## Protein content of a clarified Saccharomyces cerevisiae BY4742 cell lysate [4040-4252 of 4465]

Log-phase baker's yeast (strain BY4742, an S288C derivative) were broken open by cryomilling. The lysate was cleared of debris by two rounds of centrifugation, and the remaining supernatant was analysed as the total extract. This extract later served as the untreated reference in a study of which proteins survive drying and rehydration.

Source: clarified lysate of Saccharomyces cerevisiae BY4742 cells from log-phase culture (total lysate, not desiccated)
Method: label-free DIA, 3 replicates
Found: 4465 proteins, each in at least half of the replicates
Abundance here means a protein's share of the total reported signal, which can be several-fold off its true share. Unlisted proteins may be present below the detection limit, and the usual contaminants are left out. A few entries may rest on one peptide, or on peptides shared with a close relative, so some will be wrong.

gene name	protein id	share (ppm)	found in
RIM2	P38127	3.3	3/3
DAT1	P13483	3.3	3/3
YBR255C-A	Q3E776	3.3	3/3
NSI1	Q12457	3.3	3/3
DON1	Q05610	3.3	3/3
GUD1	Q07729	3.3	3/3
YPL191C	Q08930	3.3	3/3
YMR160W	Q03823	3.3	3/3
EUC1	Q04461	3.3	3/3
MTC2	P34246	3.3	3/3
YDR514C	Q04408	3.3	3/3
APC2	Q12440	3.3	3/3
SND1	Q04007	3.3	3/3
GIS3	Q12418	3.3	3/3
SRB8	P25648	3.3	3/3
INP54	Q08227	3.3	3/3
AEP2	P22136	3.3	3/3
MET1	P36150	3.3	3/3
YPT11	P48559	3.3	3/3
NCE101	Q02820	3.3	3/3
BCS1	P32839	3.3	3/3
IRC19	Q07843	3.2	3/3
TOS4	Q06266	3.2	3/3
YDR132C	Q03900	3.2	3/3
OMA1	P36163	3.2	3/3
ADK2	P26364	3.2	3/3
NPP1	P25353	3.2	3/3
ASI3	P53983	3.2	3/3
YNR063W	P53749	3.2	3/3
PZF1	P39933	3.2	3/3
SCS3	P53012	3.2	3/3
LAM5	P43560	3.2	3/3
YPR147C	Q06522	3.2	3/3
PIB1	Q06651	3.2	3/3
SRL3	P36167	3.2	3/3
ALG14	P38242	3.2	3/3
YOL114C	Q12322	3.2	3/3
RMD8	P43620	3.2	3/3
YPS1	P32329	3.2	3/3
YLL054C	Q12244	3.2	3/3
PRM1	P53835	3.2	2/3
TNA1	P53322	3.2	3/3
AMN1	P38285	3.2	3/3
HFA1	P32874	3.2	3/3
MEC1	P38111	3.2	3/3
CBP4	P37267	3.2	3/3
TUS1	Q06412	3.2	3/3
VPS70	P47161	3.2	3/3
MRL1	Q06815	3.1	3/3
LAS21	P40367	3.1	3/3
AI4/BI4	P03878	3.1	3/3
VHR1	P40522	3.1	3/3
SCT1	P32784	3.1	3/3
LRE1	P25579	3.1	3/3
UPC2	Q12151	3.1	3/3
KAR9	P32526	3.1	3/3
YEH2	Q07950	3.1	3/3
PEX12	Q04370	3.1	3/3
JHD1	P40034	3.1	3/3
BRR1	Q99177	3.1	3/3
TIM54	P47045	3.1	3/3
HIR3	P47171	3.1	3/3
TIR1	P10863	3.1	3/3
YER158C	P40095	3.1	3/3
YDR306C	Q06640	3.1	3/3
IES3	Q12345	3.1	3/3
PHO80	P20052	3.1	3/3
ATG23	Q06671	3.1	3/3
OAR1	P35731	3	3/3
CYC2	P38909	3	3/3
YCR023C	P25351	3	3/3
MAL13	P53338	3	3/3
CTF3	Q12748	3	3/3
PEX25	Q02969	3	3/3
SLX4	Q12098	3	3/3
MIF2	P35201	3	3/3
YLR177W	Q06251	3	3/3
NSL1	Q12143	3	3/3
SUT1	P53032	3	3/3
DSC3	Q12015	3	3/3
MDM35	O60200	3	3/3
CLB1	P24868	3	3/3
TY3B-I/TY3B-G	Q7LHG5	3	3/3
COX15	P40086	3	3/3
MID1	P41821	3	3/3
NTG1	P31378	3	3/3
YDR338C	Q05497	3	3/3
MET16	P18408	3	3/3
AST2	P39945	3	3/3
COX23	P38824	2.9	3/3
SLO1	Q3E784	2.9	3/3
GPC1	P48236	2.9	3/3
MGA2	P40578	2.9	3/3
AIM24	P47127	2.9	3/3
MSS18	P08593	2.9	3/3
GIC1	P38785	2.9	3/3
ATG31	Q12421	2.9	3/3
AIM44	Q99299	2.9	3/3
YLR108C	Q12259	2.9	3/3
FEN2	P25621	2.9	3/3
CDC23	P16522	2.9	3/3
FLC3	P53121	2.9	3/3
YML037C	Q03703	2.9	3/3
ESP1	Q03018	2.9	3/3
LIN1	P38852	2.9	3/3
CYT2	Q00873	2.8	3/3
OM45	P16547	2.8	3/3
YMR087W	Q04299	2.8	3/3
YIL001W	P40560	2.8	3/3
VPH2	P32341	2.8	3/3
AVT2	P39981	2.8	3/3
ALG3	P38179	2.8	3/3
DXO1	Q06349	2.8	3/3
PET112	P33893	2.8	3/3
RMI1	Q02685	2.8	3/3
ASK1	P35734	2.8	3/3
YLR001C	Q07895	2.8	3/3
DBR1	P24309	2.8	3/3
AFT2	Q08957	2.8	3/3
ERP3	Q12403	2.8	3/3
COX19	Q3E731	2.8	3/3
MLH1	P38920	2.8	3/3
YNL095C	P53932	2.8	3/3
CNM67	P53865	2.8	3/3
TCM62	P38228	2.8	3/3
SSN8	P47821	2.8	3/3
DSS1	P39112	2.7	3/3
INN1	P53901	2.7	3/3
COX11	P19516	2.7	3/3
FIG4	P42837	2.7	3/3
TDP1	P38319	2.7	3/3
MST28	P39552	2.7	3/3
YIL055C	P40523	2.7	3/3
YCL049C	P25577	2.7	3/3
YPL113C	Q02961	2.7	3/3
ENB1	Q08299	2.7	3/3
MND2	P40577	2.7	3/3
HIR1	P32479	2.7	3/3
YML018C	Q03730	2.7	3/3
KHA1	P40309	2.7	3/3
RAD17	P48581	2.7	3/3
BMT2	P38278	2.7	3/3
MMT2	Q08970	2.7	3/3
RRI2	Q12348	2.7	3/3
ATG34	Q12292	2.6	3/3
MTG1	Q03151	2.6	3/3
OST6	Q03723	2.6	3/3
ZRG17	P53735	2.6	3/3
MTC3	P53077	2.6	3/3
ECO1	P43605	2.6	3/3
IRC8	P47046	2.6	3/3
PTH1	P38876	2.6	3/3
YBR071W	P38243	2.6	3/3
FAR10	Q06001	2.6	3/3
YDL129W	Q07555	2.6	3/3
NKP2	Q06162	2.6	3/3
SEN54	Q02825	2.6	3/3
BRF1	P29056	2.6	3/3
GID12	Q12027	2.6	3/3
ATG38	Q05789	2.6	3/3
UBA3	Q99344	2.6	3/3
MDL1	P33310	2.6	3/3
NGK1	Q06204	2.6	3/3
TPP1	Q03796	2.6	3/3
SDC25	P0CF34	2.6	3/3
TGL5	Q12043	2.6	3/3
CCE1	Q03702	2.6	3/3
FAR3	P46671	2.6	3/3
PNT1	P38969	2.5	3/3
AVT3	P36062	2.5	3/3
YIL067C	P40514	2.5	3/3
NBL1	Q3E7Y6	2.5	3/3
GLE1	Q12315	2.5	3/3
PDH1	Q12428	2.5	3/3
STP1	Q00947	2.5	3/3
ACM1	Q08981	2.5	3/3
PEX27	Q08580	2.5	3/3
TPN1	P53099	2.5	3/3
CHA4	P43634	2.5	3/3
AAC3	P18238	2.5	3/3
ASR1	Q06834	2.5	3/3
YOR022C	Q12204	2.5	3/3
NPC2	Q12408	2.5	3/3
SHU2	P38957	2.5	3/3
MUB1	Q03162	2.5	3/3
YSC83	P32792	2.5	3/3
EMC6	Q12431	2.4	3/3
YPQ2	Q06328	2.4	3/3
HOL1	P53389	2.4	3/3
TSC11	P40061	2.4	3/3
GTT2	Q12390	2.4	3/3
CAN1	P04817	2.4	3/3
TOS3	P43637	2.4	3/3
VPS8	P39702	2.4	3/3
KCH1	P47114	2.4	3/3
GLD1	Q06104	2.4	3/3
COQ10	Q08058	2.4	3/3
SPL2	P38839	2.4	3/3
DAL81	P21657	2.4	3/3
LDB18	Q07887	2.4	2/3
ATC1	Q04005	2.4	3/3
YHL008C	P38750	2.4	3/3
GDT1	P38301	2.4	3/3
PEX31	P53203	2.4	3/3
DIG2	Q03373	2.4	3/3
STR3	P53101	2.4	3/3
YDR541C	Q03049	2.3	3/3
TMA10	Q06177	2.3	3/3
FAA2	P39518	2.3	3/3
CDC6	P09119	2.3	3/3
RTR2	Q12378	2.3	3/3
RBS1	Q05672	2.3	3/3
HEL1	P36113	2.3	3/3